Canis lupus RTN3 Reticulon [A0A5F4CXX0]

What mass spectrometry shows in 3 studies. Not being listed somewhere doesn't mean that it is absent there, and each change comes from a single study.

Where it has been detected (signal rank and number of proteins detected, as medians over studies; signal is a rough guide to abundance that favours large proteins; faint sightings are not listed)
endothelial colony-forming cells	rank 860 of 7200 (1 study)

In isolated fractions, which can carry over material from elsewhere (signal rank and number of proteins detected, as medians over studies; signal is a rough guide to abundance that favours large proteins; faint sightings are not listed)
distal colon, mucus	rank 660 of 3600 (1 study)
jejunum, mucus	rank 950 of 3500 (1 study)
proximal colon, mucus	rank 920 of 3200 (1 study)
duodenum, mucus	rank 980 of 3300 (1 study)

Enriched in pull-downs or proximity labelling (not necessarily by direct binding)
Pals1-APEX2-EGFP with H2O2 (0 min) vs no-peroxide control, in streptavidin pull-downs of APEX2 proximity-labelled proteins from MDCK-II cells: quantified only in Pals1 0 min (n=3)